Interaction partners of EGFP-tagged mouse MAST1 lacking the S90 region (construct starting at residue 116) versus EGFP alone in human HEK293 cells (1 to 245 of 1227)

MAST1 is a microtubule-associated serine/threonine kinase implicated in neurodevelopmental disorders. Phosphorylation of MAST1 at S90 and S161 creates binding sites for 14-3-3 proteins, and the study proposes a group II PAK as the kinase for S90. Here an EGFP-tagged mouse MAST1 construct beginning at residue 116, which removes S90 but retains S161, was overexpressed in HEK293 cells and pulled down with GFP-Trap beads, with EGFP alone as the control.

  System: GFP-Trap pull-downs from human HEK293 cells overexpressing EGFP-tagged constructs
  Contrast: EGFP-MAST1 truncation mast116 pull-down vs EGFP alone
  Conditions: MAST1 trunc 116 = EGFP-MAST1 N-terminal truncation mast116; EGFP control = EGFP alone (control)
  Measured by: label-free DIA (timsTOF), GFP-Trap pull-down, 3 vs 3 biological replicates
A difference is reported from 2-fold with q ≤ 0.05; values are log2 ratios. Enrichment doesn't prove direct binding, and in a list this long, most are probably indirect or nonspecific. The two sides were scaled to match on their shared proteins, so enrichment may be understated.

Of 4193 proteins compared, 1227 were enriched.

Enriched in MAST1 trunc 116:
Gene	Accession	Name	Organism	Log2 ratio	Consistent replicates
SHKBP1	Q8TBC3	SH3KBP1-binding protein 1	Homo sapiens	+9.3	3/3
ARHGEF6	Q15052	Rho guanine nucleotide exchange factor 6	Homo sapiens	+9.1	3/3
KCTD3	Q9Y597	BTB/POZ domain-containing protein KCTD3	Homo sapiens	+9.0	3/3
RNASEH2A	O75792	Ribonuclease H2 subunit A	Homo sapiens	+9.0	3/3
ARHGEF7	Q14155	Rho guanine nucleotide exchange factor 7	Homo sapiens	+8.0	3/3
Mast1	Q9R1L5	Microtubule-associated serine/threonine-protein kinase 1	Mus musculus	+7.9	3/3
GIT1	Q9Y2X7	ARF GTPase-activating protein GIT1	Homo sapiens	+7.5	3/3
LZTS2	Q9BRK4	Leucine zipper putative tumor suppressor 2	Homo sapiens	+7.2	3/3
SAPCD2	Q86UD0	Suppressor APC domain-containing protein 2	Homo sapiens	+7.2	3/3
ACOT8	O14734	Acyl-coenzyme A thioesterase 8	Homo sapiens	+6.7	3/3
ZBED1	O96006	E3 SUMO-protein ligase ZBED1	Homo sapiens	+6.7	3/3
HSP90AB4P	Q58FF6	Putative heat shock protein HSP 90-beta 4	Homo sapiens	+6.5	3/3
ATP6V0D1	P61421	V-type proton ATPase subunit d 1	Homo sapiens	+6.4	3/3
CDC37	Q16543	Hsp90 co-chaperone Cdc37	Homo sapiens	+6.4	3/3
DECR2	Q9NUI1	Peroxisomal 2,4-dienoyl-CoA reductase [(3E)-enoyl-CoA-producing]	Homo sapiens	+6.3	3/3
HSPA5	P11021	Endoplasmic reticulum chaperone BiP	Homo sapiens	+6.3	3/3
KCTD5	Q9NXV2	BTB/POZ domain-containing protein KCTD5	Homo sapiens	+5.8	3/3
KIF14	Q15058	Kinesin-like protein KIF14	Homo sapiens	+5.7	3/3
CEP44	Q9C0F1	Centrosomal protein of 44 kDa	Homo sapiens	+5.7	3/3
MARK2	Q7KZI7	Serine/threonine-protein kinase MARK2	Homo sapiens	+5.6	3/3
CPD	O75976	Carboxypeptidase D	Homo sapiens	+5.5	3/3
STX7	O15400	Syntaxin-7	Homo sapiens	+5.4	3/3
VPS45	Q9NRW7	Vacuolar protein sorting-associated protein 45	Homo sapiens	+5.3	3/3
STX12	Q86Y82	Syntaxin-12	Homo sapiens	+5.3	3/3
TANC1	Q9C0D5	Protein TANC1	Homo sapiens	+5.3	3/3
PNPLA8	Q9NP80	Calcium-independent phospholipase A2-gamma	Homo sapiens	+5.3	3/3
DTL	Q9NZJ0	Denticleless protein homolog	Homo sapiens	+5.2	3/3
C12orf57	Q99622	Protein C10	Homo sapiens	+5.2	3/3
MCC	P23508	Colorectal mutant cancer protein	Homo sapiens	+5.2	3/3
MAST2	Q6P0Q8	Microtubule-associated serine/threonine-protein kinase 2	Homo sapiens	+5.1	3/3
HSP90AA1	P07900	Heat shock protein HSP 90-alpha	Homo sapiens	+5.1	3/3
SLC7A1	P30825	High affinity cationic amino acid transporter 1	Homo sapiens	+5.1	3/3
SMARCAL1	Q9NZC9	SWI/SNF-related matrix-associated actin-dependent regulator of chromatin subfamily A-like protein 1	Homo sapiens	+5.1	3/3
MARK3	P27448	MAP/microtubule affinity-regulating kinase 3	Homo sapiens	+5.0	3/3
ARID3B	Q8IVW6	AT-rich interactive domain-containing protein 3B	Homo sapiens	+5.0	3/3
APC	P25054	Adenomatous polyposis coli protein	Homo sapiens	+4.9	3/3
RPS6KA3	P51812	Ribosomal protein S6 kinase alpha-3	Homo sapiens	+4.9	3/3
LRRC41	Q15345	Leucine-rich repeat-containing protein 41	Homo sapiens	+4.8	3/3
BCR	P11274	Breakpoint cluster region protein	Homo sapiens	+4.7	3/3
GIT2	Q14161	ARF GTPase-activating protein GIT2	Homo sapiens	+4.7	3/3
VAMP3	Q15836	Vesicle-associated membrane protein 3	Homo sapiens	+4.7	3/3
NAPG	Q99747	Gamma-soluble NSF attachment protein	Homo sapiens	+4.7	3/3
KCTD15	Q96SI1	BTB/POZ domain-containing protein KCTD15	Homo sapiens	+4.7	3/3
VAMP2	P63027	Vesicle-associated membrane protein 2	Homo sapiens	+4.7	3/3
MTO1	Q9Y2Z2	5-taurinomethyluridine-[tRNA] synthase subunit MTO1, mitochondrial	Homo sapiens	+4.6	3/3
TFRC	P02786	Transferrin receptor protein 1	Homo sapiens	+4.6	3/3
NAPA	P54920	Alpha-soluble NSF attachment protein	Homo sapiens	+4.6	3/3
TGOLN2	O43493	Trans-Golgi network integral membrane protein 2	Homo sapiens	+4.5	3/3
KDM4B	O94953	Lysine-specific demethylase 4B	Homo sapiens	+4.5	3/3
SCAMP2	O15127	Secretory carrier-associated membrane protein 2	Homo sapiens	+4.5	3/3
NSF	P46459	Vesicle-fusing ATPase	Homo sapiens	+4.5	3/3
KIAA0319L	Q8IZA0	Dyslexia-associated protein KIAA0319-like protein	Homo sapiens	+4.4	3/3
MPHOSPH9	Q99550	M-phase phosphoprotein 9	Homo sapiens	+4.4	3/3
CISD3	P0C7P0	CDGSH iron-sulfur domain-containing protein 3, mitochondrial	Homo sapiens	+4.4	3/3
DAP3	P51398	Small ribosomal subunit protein mS29	Homo sapiens	+4.4	3/3
SCAMP1	O15126	Secretory carrier-associated membrane protein 1	Homo sapiens	+4.4	3/3
ARHGAP17	Q68EM7	Rho GTPase-activating protein 17	Homo sapiens	+4.3	3/3
ECH1	Q13011	Delta(3,5)-Delta(2,4)-dienoyl-CoA isomerase, mitochondrial	Homo sapiens	+4.3	3/3
NDUFA9	Q16795	NADH dehydrogenase [ubiquinone] 1 alpha subcomplex subunit 9, mitochondrial	Homo sapiens	+4.3	3/3
MAP7	Q14244	Ensconsin	Homo sapiens	+4.3	3/3
POLDIP3	Q9BY77	Polymerase delta-interacting protein 3	Homo sapiens	+4.2	3/3
SLC39A14	Q15043	Metal cation symporter ZIP14	Homo sapiens	+4.2	3/3
PPP2R3A	Q06190	Serine/threonine-protein phosphatase 2A regulatory subunit B'' subunit alpha	Homo sapiens	+4.2	3/3
OBSL1	O75147	Obscurin-like protein 1	Homo sapiens	+4.2	3/3
SELENOO	Q9BVL4	Protein adenylyltransferase SelO, mitochondrial	Homo sapiens	+4.1	2/2
CCDC8	Q9H0W5	Coiled-coil domain-containing protein 8	Homo sapiens	+4.1	3/3
MRPS27	Q92552	Small ribosomal subunit protein mS27	Homo sapiens	+4.1	3/3
HSP90AB1	P08238	Heat shock protein HSP 90-beta	Homo sapiens	+4.0	3/3
MARF1	Q9Y4F3	Meiosis regulator and mRNA stability factor 1	Homo sapiens	+4.0	3/3
MRPL13	Q9BYD1	Large ribosomal subunit protein uL13m	Homo sapiens	+4.0	3/3
CSNK1A1	P48729	Casein kinase I isoform alpha	Homo sapiens	+4.0	3/3
TPM1	P09493	Tropomyosin alpha-1 chain	Homo sapiens	+4.0	3/3
VTI1B	Q9UEU0	Vesicle transport through interaction with t-SNAREs homolog 1B	Homo sapiens	+4.0	3/3
RBM15	Q96T37	RNA-binding protein 15	Homo sapiens	+4.0	3/3
HSPA2	P54652	Heat shock-related 70 kDa protein 2	Homo sapiens	+4.0	3/3
CCDC85C	A6NKD9	Coiled-coil domain-containing protein 85C	Homo sapiens	+4.0	3/3
MRPS34	P82930	Small ribosomal subunit protein mS34	Homo sapiens	+3.9	3/3
RNF115	Q9Y4L5	E3 ubiquitin-protein ligase RNF115	Homo sapiens	+3.9	3/3
PECR	Q9BY49	Peroxisomal trans-2-enoyl-CoA reductase	Homo sapiens	+3.9	3/3
SIAH1	Q8IUQ4	E3 ubiquitin-protein ligase SIAH1	Homo sapiens	+3.9	3/3
PAK1	Q13153	Serine/threonine-protein kinase PAK 1	Homo sapiens	+3.9	3/3
EPB41L4B	Q9H329	Band 4.1-like protein 4B	Homo sapiens	+3.9	3/3
MAP4	P27816	Microtubule-associated protein 4	Homo sapiens	+3.9	3/3
PLK1	P53350	Serine/threonine-protein kinase PLK1	Homo sapiens	+3.9	3/3
CBX4	O00257	E3 SUMO-protein ligase CBX4	Homo sapiens	+3.9	3/3
CEP135	Q66GS9	Centrosomal protein of 135 kDa	Homo sapiens	+3.9	3/3
SBF1	O95248	Myotubularin-related protein 5	Homo sapiens	+3.8	3/3
SYF2	O95926	Pre-mRNA-splicing factor SYF2	Homo sapiens	+3.8	3/3
DNAJA3	Q96EY1	DnaJ homolog subfamily A member 3, mitochondrial	Homo sapiens	+3.8	3/3
ATP5MG	O75964	ATP synthase F(0) complex subunit g, mitochondrial	Homo sapiens	+3.8	3/3
NDUFB7	P17568	NADH dehydrogenase [ubiquinone] 1 beta subcomplex subunit 7	Homo sapiens	+3.8	3/3
CTNNB1	P35222	Catenin beta-1	Homo sapiens	+3.8	3/3
SERAC1	Q96JX3	Protein SERAC1	Homo sapiens	+3.8	3/3
MAP9	Q49MG5	Microtubule-associated protein 9	Homo sapiens	+3.8	3/3
PODXL	O00592	Podocalyxin	Homo sapiens	+3.7	3/3
DHX40	Q8IX18	Probable ATP-dependent RNA helicase DHX40	Homo sapiens	+3.7	3/3
HSD17B4	P51659	Peroxisomal multifunctional enzyme type 2	Homo sapiens	+3.7	3/3
ASF1A	Q9Y294	Histone chaperone ASF1A	Homo sapiens	+3.7	3/3
CCNT2	O60583	Cyclin-T2	Homo sapiens	+3.7	3/3
RAB11FIP1	Q6WKZ4	Rab11 family-interacting protein 1	Homo sapiens	+3.7	3/3
AURKB	Q96GD4	Aurora kinase B	Homo sapiens	+3.7	3/3
CDAN1	Q8IWY9	Codanin-1	Homo sapiens	+3.7	3/3
SLC19A1	P41440	Reduced folate transporter	Homo sapiens	+3.6	3/3
GPS1	Q13098	COP9 signalosome complex subunit 1	Homo sapiens	+3.6	3/3
AZI2	Q9H6S1	5-azacytidine-induced protein 2	Homo sapiens	+3.6	3/3
MCM10	Q7L590	Protein MCM10 homolog	Homo sapiens	+3.6	3/3
ZGPAT	Q8N5A5	Zinc finger CCCH-type with G patch domain-containing protein	Homo sapiens	+3.6	3/3
SSBP1	Q04837	Single-stranded DNA-binding protein, mitochondrial	Homo sapiens	+3.5	3/3
HSPA1A	P0DMV8	Heat shock 70 kDa protein 1A	Homo sapiens	+3.5	3/3
NDUFA4	O00483	Cytochrome c oxidase subunit NDUFA4	Homo sapiens	+3.5	3/3
OTULIN	Q96BN8	Ubiquitin thioesterase otulin	Homo sapiens	+3.5	3/3
MORC4	Q8TE76	MORC family CW-type zinc finger protein 4	Homo sapiens	+3.5	3/3
ABHD18	Q0P651	Protein ABHD18	Homo sapiens	+3.5	3/3
MARK1	Q9P0L2	Serine/threonine-protein kinase MARK1	Homo sapiens	+3.5	3/3
JUN	P05412	Transcription factor Jun	Homo sapiens	+3.5	3/3
TMEM30A	Q9NV96	Cell cycle control protein 50A	Homo sapiens	+3.4	3/3
AP1M1	Q9BXS5	AP-1 complex subunit mu-1	Homo sapiens	+3.4	3/3
SPRYD7	Q5W111	SPRY domain-containing protein 7	Homo sapiens	+3.4	3/3
DNAJA1	P31689	DnaJ homolog subfamily A member 1	Homo sapiens	+3.4	3/3
BCKDK	O14874	Branched-chain alpha-ketoacid dehydrogenase kinase	Homo sapiens	+3.4	3/3
FASTKD1	Q53R41	FAST kinase domain-containing protein 1, mitochondrial	Homo sapiens	+3.4	3/3
GDAP1	Q8TB36	Ganglioside-induced differentiation-associated protein 1	Homo sapiens	+3.4	3/3

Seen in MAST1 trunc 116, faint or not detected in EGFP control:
Symbol	Accession	Protein	Replicates detected
MAST4	O15021	Microtubule-associated serine/threonine-protein kinase 4	3/3
CENPH	Q9H3R5	Centromere protein H	3/3
NEK2	P51955	Serine/threonine-protein kinase Nek2	3/3
MRPL9	Q9BYD2	Large ribosomal subunit protein bL9m	3/3
SMIM26	A0A096LP01	Small integral membrane protein 26	3/3
CCDC77	Q9BR77	Coiled-coil domain-containing protein 77	3/3
CCDC134	Q9H6E4	Coiled-coil domain-containing protein 134	3/3
PLA2G12A	Q9BZM1	Group XIIA secretory phospholipase A2	3/3
SLC6A15	Q9H2J7	Sodium-dependent neutral amino acid transporter B(0)AT2	3/3
KLF14	Q8TD94	Krueppel-like factor 14	3/3
HOXC4	P09017	Homeobox protein Hox-C4	3/3
WTIP	A6NIX2	Wilms tumor protein 1-interacting protein	3/3
SCAMP4	Q969E2	Secretory carrier-associated membrane protein 4	3/3
ITGA4	P13612	Integrin alpha-4	3/3
ATG9A	Q7Z3C6	Autophagy-related protein 9A	3/3
ATP6V0A1	Q93050	V-type proton ATPase 116 kDa subunit a 1	3/3
VAMP8	Q9BV40	Vesicle-associated membrane protein 8	3/3
AGMAT	Q9BSE5	Guanidino acid hydrolase, mitochondrial	3/3
MICOS13	Q5XKP0	MICOS complex subunit MIC13	3/3
PPP2R3B	Q9Y5P8	Serine/threonine-protein phosphatase 2A regulatory subunit B'' subunit beta	3/3
SIPA1L1	O43166	Signal-induced proliferation-associated 1-like protein 1	3/3
STEAP3	Q658P3	Metalloreductase STEAP3	3/3
KCTD2	Q14681	BTB/POZ domain-containing protein KCTD2	3/3
ZNF740	Q8NDX6	Zinc finger protein 740	3/3
APPBP2	Q92624	Amyloid protein-binding protein 2	3/3
TMEM9	Q9P0T7	Proton-transporting V-type ATPase complex assembly regulator TMEM9	3/3
MAST3	O60307	Microtubule-associated serine/threonine-protein kinase 3	3/3
MRPS2	Q9Y399	Small ribosomal subunit protein uS2m	3/3
VANGL1	Q8TAA9	Vang-like protein 1	3/3
ZBED3	Q96IU2	Zinc finger BED domain-containing protein 3	3/3
ATP5MJ	P56378	ATP synthase F(0) complex subunit j, mitochondrial	3/3
CCDC15	Q0P6D6	Coiled-coil domain-containing protein 15	3/3
AP1AR	Q63HQ0	AP-1 complex-associated regulatory protein	3/3
STX6	O43752	Syntaxin-6	3/3
KCT2	Q8NC54	Keratinocyte-associated transmembrane protein 2	3/3
KLHL17	Q6TDP4	Kelch-like protein 17	3/3
PDF	Q9HBH1	Peptide deformylase, mitochondrial	3/3
FCHSD2	O94868	F-BAR and double SH3 domains protein 2	3/3
NCSTN	Q92542	Nicastrin	3/3
WRAP73	Q9P2S5	WD repeat-containing protein WRAP73	3/3
COX7A2	P14406	Cytochrome c oxidase subunit 7A2, mitochondrial	3/3
N4BP3	O15049	NEDD4-binding protein 3	3/3
CDKL5	O76039	Cyclin-dependent kinase-like 5	3/3
DEPDC1B	Q8WUY9	DEP domain-containing protein 1B	3/3
AP1S2	P56377	AP-1 complex subunit sigma-2	3/3
BTRC	Q9Y297	F-box/WD repeat-containing protein 1A	3/3
VTI1A	Q96AJ9	Vesicle transport through interaction with t-SNAREs homolog 1A	3/3
TGFBR1	P36897	TGF-beta receptor type-1	3/3
TBCCD1	Q9NVR7	TBCC domain-containing protein 1	3/3
FLVCR1	Q9Y5Y0	Choline/ethanolamine transporter FLVCR1	3/3
LZTS1	Q9Y250	Leucine zipper putative tumor suppressor 1	3/3
CD47	Q08722	Leukocyte surface antigen CD47	3/3
SKAP2	O75563	Src kinase-associated phosphoprotein 2	3/3
SLC1A3	P43003	Excitatory amino acid transporter 1	3/3
FAM219B	Q5XKK7	Protein FAM219B	3/3
JAKMIP1	Q96N16	Janus kinase and microtubule-interacting protein 1	3/3
NDUFB6	O95139	NADH dehydrogenase [ubiquinone] 1 beta subcomplex subunit 6	3/3
DACT3	Q96B18	Dapper homolog 3	3/3
GJA1	P17302	Gap junction alpha-1 protein	3/3
WDR45B	Q5MNZ6	WD repeat domain phosphoinositide-interacting protein 3	3/3
INAVA	Q3KP66	Innate immunity activator protein	3/3
C1orf43	Q9BWL3	Protein C1orf43	3/3
TBC1D10A	Q9BXI6	TBC1 domain family member 10A	3/3
ZDHHC20	Q5W0Z9	Palmitoyltransferase ZDHHC20	3/3
SLC35F2	Q8IXU6	Solute carrier family 35 member F2	3/3
COX16	Q9P0S2	Cytochrome c oxidase assembly protein COX16 homolog, mitochondrial	3/3
PLEKHH3	Q7Z736	Pleckstrin homology domain-containing family H member 3	3/3
MFSD4B	Q5TF39	Sodium-dependent glucose transporter 1	3/3
FOXRED2	Q8IWF2	FAD-dependent oxidoreductase domain-containing protein 2	3/3
ZNF678	Q5SXM1	Zinc finger protein 678	3/3
NDUFB11	Q9NX14	NADH dehydrogenase [ubiquinone] 1 beta subcomplex subunit 11, mitochondrial	3/3
STX16	O14662	Syntaxin-16	3/3
AP1S1	P61966	AP-1 complex subunit sigma-1A	3/3
SPRY1	O43609	Protein sprouty homolog 1	3/3
ELAPOR2	A8MWY0	Endosome/lysosome-associated apoptosis and autophagy regulator family member 2	3/3
FOXI3	A8MTJ6	Forkhead box protein I3	3/3
YIPF6	Q96EC8	Protein YIPF6	3/3
SLC9A8	Q9Y2E8	Sodium/hydrogen exchanger 8	3/3
HUNK	P57058	Hormonally up-regulated neu tumor-associated kinase	3/3
ATP13A3	Q9H7F0	Polyamine-transporting ATPase 13A3	3/3
INCENP	Q9NQS7	Inner centromere protein	3/3
FAM184A	Q8NB25	Protein FAM184A	3/3
ARHGAP8	P85298	Rho GTPase-activating protein 8	3/3
TRIM45	Q9H8W5	E3 ubiquitin-protein ligase TRIM45	3/3
GGT7	Q9UJ14	Glutathione hydrolase 7	3/3
SLC7A3	Q8WY07	Cationic amino acid transporter 3	3/3
SRGAP2C	P0DJJ0	SLIT-ROBO Rho GTPase-activating protein 2C	3/3
STX10	O60499	Syntaxin-10	3/3
DZIP1	Q86YF9	Cilium assembly protein DZIP1	3/3
BABAM1	Q9NWV8	BRISC and BRCA1-A complex member 1	3/3
OCLN	Q16625	Occludin	3/3
TCF7	P36402	Transcription factor 7	3/3
BLZF1	Q9H2G9	Golgin-45	3/3
MTMR10	Q9NXD2	Myotubularin-related protein 10	3/3
SLC39A3	Q9BRY0	Zinc transporter ZIP3	3/3
ATPSCKMT	Q6P4H8	ATP synthase subunit C lysine N-methyltransferase	3/3
FBXW11	Q9UKB1	F-box/WD repeat-containing protein 11	3/3
SLC27A3	Q5K4L6	Long-chain fatty acid transport protein 3	3/3
KIDINS220	Q9ULH0	Kinase D-interacting substrate of 220 kDa	3/3
XPR1	Q9UBH6	Solute carrier family 53 member 1	3/3
TSPAN31	Q12999	Tetraspanin-31	3/3
DLGAP4	Q9Y2H0	Disks large-associated protein 4	3/3
SV2A	Q7L0J3	Synaptic vesicle glycoprotein 2A	3/3
APOOL	Q6UXV4	MICOS complex subunit MIC27	3/3
SLC9A6	Q92581	Sodium/hydrogen exchanger 6	3/3
TTC8	Q8TAM2	Tetratricopeptide repeat protein 8	3/3
SBF2	Q86WG5	Myotubularin-related protein 13	3/3
TMEM177	Q53S58	Transmembrane protein 177	3/3
PAX9	P55771	Paired box protein Pax-9	3/3
TMEM87A	Q8NBN3	Transmembrane protein 87A	3/3
BET1L	Q9NYM9	BET1-like protein	3/3
FASTKD3	Q14CZ7	FAST kinase domain-containing protein 3, mitochondrial	3/3
RPS6KA2	Q15349	Ribosomal protein S6 kinase alpha-2	3/3
ATP6V0A2	Q9Y487	V-type proton ATPase 116 kDa subunit a 2	3/3
ZSWIM3	Q96MP5	Zinc finger SWIM domain-containing protein 3	3/3
C3orf33	Q6P1S2	Protein C3orf33	3/3
MFGE8	Q08431	Lactadherin	3/3
AP2M1	Q96CW1	AP-2 complex subunit mu	3/3
ABRAXAS2	Q15018	BRISC complex subunit Abraxas 2	3/3
TMEM179B	Q7Z7N9	Transmembrane protein 179B	3/3
SEMA4C	Q9C0C4	Semaphorin-4C	3/3
ATP5MK	Q96IX5	ATP synthase F(0) complex subunit k, mitochondrial	3/3
EVI5	O60447	Ecotropic viral integration site 5 protein homolog	3/3

Among the most enriched proteins are the BTB-domain proteins KCTD3, KCTD5 and SHKBP1, the PAK-recruiting scaffold proteins α-PIX, β-PIX and GIT1, and the related kinase MARK2; MAST4 was detected only with the bait. Because the EGFP-only control detects fewer proteins, modest enrichments and bait-only detections can reflect background and not specific binding.